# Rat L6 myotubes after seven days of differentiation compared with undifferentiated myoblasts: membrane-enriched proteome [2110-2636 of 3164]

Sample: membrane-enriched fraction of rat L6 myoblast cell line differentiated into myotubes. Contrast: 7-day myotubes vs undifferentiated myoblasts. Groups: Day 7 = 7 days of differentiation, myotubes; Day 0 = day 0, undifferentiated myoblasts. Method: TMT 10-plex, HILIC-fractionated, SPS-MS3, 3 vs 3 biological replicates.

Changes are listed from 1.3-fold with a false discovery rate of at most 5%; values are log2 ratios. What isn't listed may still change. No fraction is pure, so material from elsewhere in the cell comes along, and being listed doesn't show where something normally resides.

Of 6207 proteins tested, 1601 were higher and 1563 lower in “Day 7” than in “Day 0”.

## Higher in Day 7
Rprd2: +0.6, 3/3 agree; Tnip1: +0.6, 2/2 agree; Sema3e: +0.6, 3/3 agree; Tspan15: +0.6, 2/2 agree; Pkn1: +0.6, 3/3 agree; Prdx1l1: +0.6, 3/3 agree; Ash2l: +0.6, 3/3 agree; Napg: +0.6, 3/3 agree; Nxn: +0.6, 3/3 agree; Snx5: +0.6, 3/3 agree; Atp11b: +0.6, 3/3 agree; Dbt: +0.6, 3/3 agree; Clic4: +0.6, 3/3 agree; Svep1: +0.6, 3/3 agree; Dpp3: +0.6, 3/3 agree; Stx16: +0.6, 3/3 agree; Hsd3b7: +0.6, 3/3 agree; Tatdn1: +0.6, 3/3 agree; Scrn3: +0.6, 2/2 agree; Fhl2: +0.6, 3/3 agree; Mief2: +0.6, 3/3 agree; Dph6: +0.6, 3/3 agree; Atpaf1: +0.6, 3/3 agree; Mlycd: +0.6, 3/3 agree.
Lmtk2: +0.6, 3/3 agree; LOC100910130: +0.6, 3/3 agree; Apex1: +0.6, 3/3 agree; Atrx: +0.6, 3/3 agree; Ppp2cb: +0.6, 3/3 agree; Atat1: +0.6, 3/3 agree; Parvb: +0.6, 3/3 agree; Mipep: +0.6, 3/3 agree; Prorp: +0.6, 3/3 agree; Naa10: +0.6, 3/3 agree; Sccpdh: +0.6, 3/3 agree; Eps15l1: +0.6, 3/3 agree; Sgpp1: +0.6, 3/3 agree; Gnai3: +0.6, 3/3 agree; Crat: +0.6, 3/3 agree; Galns: +0.6, 3/3 agree; Trafd1: +0.6, 3/3 agree; Gpt2: +0.6, 3/3 agree; Rabep1: +0.6, 3/3 agree; Opa1: +0.6, 3/3 agree; Dtx3: +0.6, 3/3 agree; Amot: +0.6, 3/3 agree; Timm22: +0.6, 3/3 agree; Acyp1: +0.6, 3/3 agree.
Ppil2: +0.6, 3/3 agree; Dnm2: +0.6, 3/3 agree; Aimp1: +0.6, 3/3 agree; Q5BK39 (Transmembrane protein C16orf54 homolog): +0.6, 3/3 agree; Ddx41: +0.6, 3/3 agree; Btf3: +0.6, 3/3 agree; Hmox2: +0.6, 3/3 agree; Ppp1r12a: +0.6, 3/3 agree; Mrps11: +0.6, 3/3 agree; Nfatc4: +0.6, 3/3 agree; Mrps15: +0.6, 3/3 agree; Slc30a9: +0.6, 3/3 agree; Sgcb: +0.6, 3/3 agree; Wtap: +0.6, 3/3 agree; Mgmt: +0.6, 3/3 agree; Rogdi: +0.6, 3/3 agree; Ppp3cb: +0.6, 3/3 agree; Ctu1: +0.6, 3/3 agree; Lrrc47: +0.6, 3/3 agree; Arhgap1: +0.6, 3/3 agree; LOC681282: +0.6, 3/3 agree; Ankrd1: +0.6, 3/3 agree; Tsc1: +0.6, 3/3 agree; Clip1: +0.6, 3/3 agree.
Asun: +0.6, 3/3 agree; Stk3: +0.6, 3/3 agree; Eif2ak2: +0.6, 3/3 agree; Dcaf8: +0.6, 3/3 agree; Chrng: +0.6, 3/3 agree; Ubxn6: +0.6, 2/2 agree; Map4: +0.6, 3/3 agree; Nup43: +0.6, 3/3 agree; Czib: +0.6, 3/3 agree; Atp5pd: +0.6, 3/3 agree; Tfcp2: +0.6, 3/3 agree; Ufd1: +0.6, 3/3 agree; Becn1: +0.6, 3/3 agree; Pde6d: +0.6, 3/3 agree; Tmem65: +0.6, 3/3 agree; Ppp1cc: +0.6, 3/3 agree; Daxx: +0.6, 3/3 agree; Vac14: +0.6, 3/3 agree; Sdhb: +0.6, 3/3 agree; Sdha: +0.6, 3/3 agree; Celf1: +0.6, 3/3 agree; Ccndbp1: +0.6, 3/3 agree; Ctnnbl1: +0.6, 3/3 agree; Psmc2: +0.6, 3/3 agree.
Tbcel: +0.6, 3/3 agree; Nudcd2: +0.6, 3/3 agree; Stambp: +0.6, 3/3 agree; Yipf2: +0.6, 3/3 agree; Atp5if1: +0.6, 3/3 agree; Braf: +0.6, 2/2 agree; Chordc1: +0.6, 3/3 agree; Chrnb1: +0.6, 3/3 agree; Chmp2a: +0.6, 3/3 agree; Hsph1: +0.6, 3/3 agree; Ccdc6: +0.6, 3/3 agree; Klhl31: +0.6, 3/3 agree; Tdp2: +0.6, 3/3 agree; Utp6: +0.6, 3/3 agree; Stat3: +0.6, 3/3 agree; Glrx3: +0.6, 3/3 agree; Cask: +0.6, 3/3 agree; Elavl1: +0.6, 3/3 agree; Plxna2: +0.6, 3/3 agree; Dlg1: +0.6, 3/3 agree; Coa3: +0.6, 3/3 agree; Gnb1l: +0.6, 3/3 agree; Rab4a: +0.6, 3/3 agree; Tep1: +0.6, 3/3 agree.
Eif1a: +0.6, 3/3 agree; Tmem186: +0.6, 3/3 agree; Toe1: +0.6, 3/3 agree; Pet100: +0.6, 3/3 agree; Hbs1l: +0.6, 3/3 agree; Ell: +0.5, 3/3 agree; Plekha1: +0.5, 3/3 agree; Ears2: +0.5, 3/3 agree; Tgfb1: +0.5, 3/3 agree; Fam118b: +0.5, 3/3 agree; Otub1: +0.5, 3/3 agree; Mospd1: +0.5, 3/3 agree; Tdrd7: +0.5, 3/3 agree; Zfyve1: +0.5, 3/3 agree; Lsm12: +0.5, 3/3 agree; Supt5h: +0.5, 3/3 agree; Pdcd2: +0.5, 3/3 agree; Nid2: +0.5, 3/3 agree; Mapk14: +0.5, 3/3 agree; Akap2: +0.5, 3/3 agree; Snrnp40: +0.5, 3/3 agree; Chmp4b: +0.5, 3/3 agree; Pik3r4: +0.5, 3/3 agree; Tsg101: +0.5, 3/3 agree.
Fbxo6: +0.5, 3/3 agree; Mre11a: +0.5, 3/3 agree; Cltb: +0.5, 3/3 agree; Nasp: +0.5, 3/3 agree; Naa35: +0.5, 3/3 agree; Ppig: +0.5, 3/3 agree; Gmfb: +0.5, 3/3 agree; Spg20: +0.5, 3/3 agree; Dcaf6: +0.5, 3/3 agree; Taf3: +0.5, 3/3 agree; Gfm2: +0.5, 3/3 agree; Rbm33: +0.5, 3/3 agree; Man2b2: +0.5, 3/3 agree; Snx1: +0.5, 3/3 agree; Myd88: +0.5, 3/3 agree; Csnk2a2: +0.5, 3/3 agree; Dusp27: +0.5, 3/3 agree; Rplp1: +0.5, 3/3 agree; Rtf1: +0.5, 3/3 agree; Get1: +0.5, 3/3 agree; Fat1: +0.5, 3/3 agree; Msra: +0.5, 3/3 agree; Oxnad1: +0.5, 3/3 agree; Aldh3a1: +0.5, 3/3 agree.
Usp4: +0.5, 3/3 agree; Eif2s3y: +0.5, 3/3 agree; Dhfr: +0.5, 3/3 agree; Notch1: +0.5, 3/3 agree; Adprh: +0.5, 3/3 agree; Rab29: +0.5, 3/3 agree; Vars2: +0.5, 3/3 agree; Atp6v1c1: +0.5, 3/3 agree; Psmb10: +0.5, 3/3 agree; Ogn: +0.5, 3/3 agree; Slc16a1: +0.5, 3/3 agree; Brox: +0.5, 3/3 agree; Prkacb: +0.5, 3/3 agree; Atp5mf: +0.5, 3/3 agree; Plaa: +0.5, 3/3 agree; Higd2a: +0.5, 3/3 agree; Adck5: +0.5, 3/3 agree; Elp2: +0.5, 3/3 agree; Ppp1r37: +0.5, 3/3 agree; Fkbp9: +0.5, 3/3 agree; Stam2: +0.5, 3/3 agree; Trmt1l: +0.5, 3/3 agree; Pdcl: +0.5, 3/3 agree; Cdk2: +0.5, 3/3 agree.
Mrps25: +0.5, 3/3 agree; Ate1: +0.5, 3/3 agree; Psmc4: +0.5, 3/3 agree; Xrcc1: +0.5, 3/3 agree; Gsk3a: +0.5, 3/3 agree; Iws1: +0.5, 3/3 agree; Zer1: +0.5, 3/3 agree; Anapc7: +0.5, 3/3 agree; Psmc6: +0.5, 3/3 agree; Ppp2r5a: +0.5, 3/3 agree; Unc119b: +0.5, 3/3 agree; Pafah1b3: +0.5, 3/3 agree; Tab1: +0.5, 3/3 agree; Gtpbp1: +0.5, 3/3 agree; Arih2: +0.5, 3/3 agree; Utp11l: +0.5, 3/3 agree; Rnmt: +0.5, 3/3 agree; Runx1: +0.5, 3/3 agree; Ehd1: +0.5, 3/3 agree; Psmc5: +0.5, 3/3 agree; Klhl40: +0.5, 3/3 agree; Pafah1b2: +0.5, 3/3 agree; Dnajc7: +0.5, 3/3 agree; Nlrx1: +0.5, 3/3 agree.
Timm10b: +0.5, 3/3 agree; LOC100911674: +0.5, 3/3 agree; Slk: +0.5, 3/3 agree; Homer3: +0.5, 3/3 agree; Dhps: +0.5, 3/3 agree; Ppp1r9b: +0.5, 3/3 agree; Rbm19: +0.5, 3/3 agree; Pycr3: +0.5, 3/3 agree; C2cd2: +0.5, 3/3 agree; Cpsf3: +0.5, 3/3 agree; LOC679794: +0.5, 3/3 agree; Dyrk1a: +0.5, 3/3 agree; LOC100912534: +0.5, 3/3 agree; Slc20a2: +0.5, 3/3 agree; Lig3: +0.5, 3/3 agree; Clpx: +0.5, 3/3 agree; Gopc: +0.5, 3/3 agree; Btbd1: +0.5, 3/3 agree; Nudt9: +0.5, 3/3 agree; Gprc5b: +0.5, 3/3 agree; Hspa9: +0.5, 3/3 agree; N4bp3: +0.5, 3/3 agree; Spr: +0.5, 3/3 agree; Klhdc4: +0.5, 3/3 agree.
Mrpl14: +0.5, 3/3 agree; LOC100364912: +0.5, 3/3 agree; Gfer: +0.5, 3/3 agree; Lsm2: +0.5, 3/3 agree; Rnh1: +0.5, 3/3 agree; Malsu1: +0.5, 3/3 agree; Eif5b: +0.5, 3/3 agree; Wnt9a: +0.5, 3/3 agree; Ptp4a2: +0.5, 3/3 agree; Acvr2a: +0.5, 3/3 agree; Gdi1: +0.5, 3/3 agree; Samd4a: +0.5, 3/3 agree; Dnaja2: +0.5, 3/3 agree; Parp9: +0.5, 3/3 agree; Ndor1: +0.5, 3/3 agree; Ghitm: +0.5, 3/3 agree; Fam98a: +0.5, 3/3 agree; Srp72: +0.5, 3/3 agree; Cdk5: +0.5, 3/3 agree; Epm2aip1: +0.5, 3/3 agree; Gnl3l: +0.5, 3/3 agree; Sdhaf1: +0.5, 3/3 agree; Lama5: +0.5, 3/3 agree; Prep: +0.5, 3/3 agree.

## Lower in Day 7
Pla2g15: -0.6, 3/3 agree; Sec24d: -0.6, 3/3 agree; Nupl2: -0.6, 3/3 agree; Ltn1: -0.6, 3/3 agree; Gosr1: -0.6, 3/3 agree; Ddx51: -0.6, 3/3 agree; Igf2: -0.6, 3/3 agree; Tmem209: -0.6, 3/3 agree; Bcl2l1: -0.6, 3/3 agree; Oxa1l: -0.6, 3/3 agree; Clcn2: -0.6, 3/3 agree.
Tmed2: -0.6, 3/3 agree; Arf4: -0.6, 3/3 agree; Ryk: -0.6, 3/3 agree; Pomk: -0.6, 3/3 agree; H2afx: -0.6, 3/3 agree; Sf3b1: -0.6, 3/3 agree; Prrc1: -0.6, 3/3 agree; Psme1: -0.6, 3/3 agree; Ndufb8: -0.6, 3/3 agree; Nipa1: -0.6, 3/3 agree; Lmbrd2: -0.6, 3/3 agree.
B4galt7: -0.6, 3/3 agree; Glipr1: -0.6, 3/3 agree; Rpl4: -0.6, 3/3 agree; Dimt1: -0.6, 3/3 agree; LOC100910143: -0.6, 3/3 agree; B9d2: -0.6, 3/3 agree; G6pdx: -0.6, 3/3 agree; Wdr44: -0.6, 3/3 agree; Plpp6: -0.6, 3/3 agree; Arl13b: -0.6, 3/3 agree; Tgoln2: -0.6, 3/3 agree.
Tlr4: -0.6, 3/3 agree; Dera: -0.6, 3/3 agree; Fhod1: -0.6, 3/3 agree; Hk1: -0.6, 3/3 agree; Snap23: -0.6, 3/3 agree; Casp3: -0.6, 3/3 agree; RGD1309821: -0.6, 3/3 agree; Casc3: -0.6, 2/2 agree; Tspan7: -0.6, 3/3 agree; Larp4: -0.6, 3/3 agree; Phip: -0.6, 3/3 agree.
Gpc1: -0.6, 3/3 agree; Pde8a: -0.6, 3/3 agree; Pomgnt1: -0.6, 3/3 agree; Cnot1: -0.6, 3/3 agree; Rpl37: -0.6, 3/3 agree; Ndufc2: -0.6, 3/3 agree; Slc25a35: -0.6, 3/3 agree; Pcdh18: -0.6, 3/3 agree; Txndc15: -0.6, 3/3 agree; Tcf4: -0.6, 3/3 agree; Tomm22: -0.6, 3/3 agree.
Rab2a: -0.6, 3/3 agree; Pfas: -0.6, 3/3 agree; Pigo: -0.6, 3/3 agree; Atp1a1: -0.6, 3/3 agree; Ccdc115: -0.6, 3/3 agree; Rala: -0.6, 3/3 agree; Sft2d3: -0.6, 3/3 agree; Rps5: -0.6, 3/3 agree; Mak16: -0.6, 3/3 agree; Hacl1: -0.6, 3/3 agree; Cope: -0.6, 3/3 agree.
Furin: -0.6, 3/3 agree; Mta1: -0.6, 3/3 agree; Tnfrsf1a: -0.6, 3/3 agree; Clstn1: -0.6, 3/3 agree; Smarca5: -0.6, 3/3 agree; Kdsr: -0.6, 3/3 agree; Thada: -0.6, 3/3 agree; Arhgef40: -0.6, 3/3 agree; Gde1: -0.6, 3/3 agree; Tbc1d8b: -0.6, 3/3 agree; Sbf2: -0.6, 3/3 agree.
Ubtd2: -0.6, 3/3 agree; Pop1: -0.6, 3/3 agree; Inpp5a: -0.6, 3/3 agree; Dgcr2: -0.6, 3/3 agree; Psph: -0.6, 3/3 agree; Pvrl2: -0.6, 3/3 agree; RGD1310352: -0.6, 3/3 agree; Prkci: -0.6, 3/3 agree; Mob1b: -0.6, 3/3 agree; Raly: -0.6, 3/3 agree; RT1-A1: -0.6, 3/3 agree.
Tmub1: -0.6, 3/3 agree; Zfp771: -0.6, 3/3 agree; RGD735065: -0.6, 3/3 agree; Gatad2b: -0.6, 3/3 agree; Ssr2: -0.6, 3/3 agree; Fbl: -0.6, 3/3 agree; Gxylt1: -0.6, 3/3 agree; Acot7: -0.6, 3/3 agree; Ttc17: -0.6, 3/3 agree; Ociad1: -0.6, 3/3 agree; Lrp10: -0.6, 3/3 agree.
Mtx1: -0.6, 3/3 agree; LOC100363782: -0.6, 3/3 agree; Lpcat2: -0.6, 3/3 agree; Mettl3: -0.6, 3/3 agree; Tmod3: -0.6, 3/3 agree; Syap1: -0.6, 3/3 agree; Slc41a2: -0.6, 3/3 agree; Lysmd3: -0.6, 3/3 agree; LOC100361060: -0.6, 3/3 agree; Ccdc47: -0.6, 3/3 agree; Rlim: -0.6, 3/3 agree.
Fat4: -0.6, 3/3 agree; Hacd3: -0.6, 3/3 agree; Ints9: -0.6, 3/3 agree; Zyx: -0.6, 3/3 agree; Gna12: -0.6, 3/3 agree; RGD1307752: -0.6, 3/3 agree; Rpl13: -0.5, 3/3 agree; B1WC88 (UPF0729 protein C18orf32 homolog): -0.5, 3/3 agree; Manf: -0.5, 3/3 agree; Eny2: -0.5, 3/3 agree; Rpl6-ps1: -0.5, 3/3 agree.
Mill2: -0.5, 3/3 agree; LOC103689975: -0.5, 3/3 agree; Serpine2: -0.5, 3/3 agree; Trex1: -0.5, 3/3 agree; Hexim1: -0.5, 3/3 agree; Rnf6: -0.5, 3/3 agree; Frmd6: -0.5, 3/3 agree; Rpl35a: -0.5, 3/3 agree; LOC100911130: -0.5, 3/3 agree; Fanci: -0.5, 3/3 agree; Aldh16a1: -0.5, 3/3 agree.
Pex3: -0.5, 3/3 agree; Elp5: -0.5, 3/3 agree; Lrrk2: -0.5, 3/3 agree; Mtcl1: -0.5, 3/3 agree; Myo9b: -0.5, 3/3 agree; Gnaq: -0.5, 3/3 agree; Esyt2: -0.5, 3/3 agree; Ctdspl2: -0.5, 3/3 agree; Trmt1: -0.5, 3/3 agree; Mettl14: -0.5, 3/3 agree; Rfng: -0.5, 3/3 agree.
Soga1: -0.5, 3/3 agree; Cnot6: -0.5, 3/3 agree; Iqsec1: -0.5, 3/3 agree; Tmx3: -0.5, 3/3 agree; Rp2: -0.5, 3/3 agree; Prkcd: -0.5, 3/3 agree; Myh10: -0.5, 3/3 agree; U2surp: -0.5, 3/3 agree; Lamb1: -0.5, 3/3 agree; Atrn: -0.5, 3/3 agree; Ppib: -0.5, 3/3 agree.
Osbpl8: -0.5, 3/3 agree; Hnrnpdl: -0.5, 3/3 agree; Slc2a1: -0.5, 3/3 agree; Gosr2: -0.5, 3/3 agree; Ripk3: -0.5, 3/3 agree; Slc25a15: -0.5, 3/3 agree; Lrrc41: -0.5, 3/3 agree; G3bp2: -0.5, 3/3 agree; Hace1: -0.5, 3/3 agree; Sh3bgrl3: -0.5, 3/3 agree; Ankib1: -0.5, 3/3 agree.
Letmd1: -0.5, 3/3 agree; Hnrnpa1: -0.5, 3/3 agree; Sec61a2: -0.5, 3/3 agree; Zc3hav1: -0.5, 3/3 agree; Ufsp2: -0.5, 3/3 agree; Llgl1: -0.5, 3/3 agree; Gemin4: -0.5, 3/3 agree; Dpy19l4: -0.5, 3/3 agree; Msmo1: -0.5, 3/3 agree; Tln2: -0.5, 3/3 agree; Baz1a: -0.5, 3/3 agree.
Dag1: -0.5, 3/3 agree; Tmub2: -0.5, 3/3 agree; Sos1: -0.5, 3/3 agree; Cyp2u1: -0.5, 3/3 agree; Diaph1: -0.5, 3/3 agree; Hdhd2: -0.5, 3/3 agree; Polr2g: -0.5, 3/3 agree; Sec22a: -0.5, 3/3 agree; Poglut1: -0.5, 3/3 agree; Stx18: -0.5, 3/3 agree; Itga10: -0.5, 3/3 agree.
Cln3: -0.5, 3/3 agree; Ctcf: -0.5, 3/3 agree; Ptdss2: -0.5, 3/3 agree; Rbmxrtl: -0.5, 3/3 agree; Mest: -0.5, 3/3 agree; Gna11: -0.5, 3/3 agree; Tmem115: -0.5, 3/3 agree; Ftsj1: -0.5, 3/3 agree; Txnrd1: -0.5, 3/3 agree; Lrig3: -0.5, 3/3 agree; Abhd14a: -0.5, 3/3 agree.
Tm2d2: -0.5, 3/3 agree; Tmem64: -0.5, 3/3 agree; Tprg1l: -0.5, 3/3 agree; Alg10b: -0.5, 3/3 agree; Kif15: -0.5, 3/3 agree; Rpl18a: -0.5, 3/3 agree; Flvcr1: -0.5, 3/3 agree; Fryl: -0.5, 3/3 agree; Jup: -0.5, 3/3 agree; Sec23ip: -0.5, 3/3 agree; Pnpla6: -0.5, 3/3 agree.
Loxl2: -0.5, 3/3 agree; Srfbp1: -0.5, 3/3 agree; Stag1: -0.5, 3/3 agree; Golga7: -0.5, 3/3 agree; Bnip1: -0.5, 3/3 agree; Pdzd8: -0.5, 3/3 agree; Sbno1: -0.5, 3/3 agree; Pbx1: -0.5, 3/3 agree; Ndrg3: -0.5, 3/3 agree; Arhgap44: -0.5, 3/3 agree; Mettl7a: -0.5, 3/3 agree.
Stard13: -0.5, 3/3 agree; Zc3h4: -0.5, 3/3 agree; Palm: -0.5, 3/3 agree; Neu3: -0.5, 3/3 agree; Pigq: -0.5, 3/3 agree; Gpx7: -0.5, 3/3 agree; Nop9: -0.5, 3/3 agree; Dnajb9: -0.5, 3/3 agree; Tomm20: -0.5, 3/3 agree; LOC100912537: -0.5, 3/3 agree; Tiam1: -0.5, 3/3 agree.
RT1-A2: -0.5, 3/3 agree; Sgms2: -0.5, 3/3 agree; Ncs1: -0.5, 3/3 agree; Xdh: -0.5, 3/3 agree; Rnf5: -0.5, 3/3 agree; Shb: -0.5, 3/3 agree; Crim1: -0.5, 3/3 agree; Daglb: -0.5, 3/3 agree; Hnrnpul1: -0.5, 3/3 agree; Rfc5: -0.5, 3/3 agree; Lamtor1: -0.5, 3/3 agree.
Bcap29: -0.5, 3/3 agree; Rpa2: -0.5, 3/3 agree; Rnf121: -0.5, 3/3 agree; Farp1: -0.5, 3/3 agree; Tns2: -0.5, 3/3 agree; Ybx1: -0.5, 3/3 agree; Lrp12: -0.5, 3/3 agree; Ssr3: -0.5, 3/3 agree; Necap2: -0.5, 3/3 agree; Ndufv2: -0.5, 3/3 agree; Mtch1: -0.5, 3/3 agree.
Tor1aip2: -0.5, 3/3 agree; Arf2: -0.5, 3/3 agree; Stx17: -0.5, 3/3 agree; Mettl15: -0.5, 3/3 agree; Ptgs2: -0.5, 3/3 agree; Baz1b: -0.5, 3/3 agree; Dnajc11: -0.5, 3/3 agree; Fbln5: -0.5, 3/3 agree; Aatf: -0.5, 3/3 agree; Hlcs: -0.5, 3/3 agree.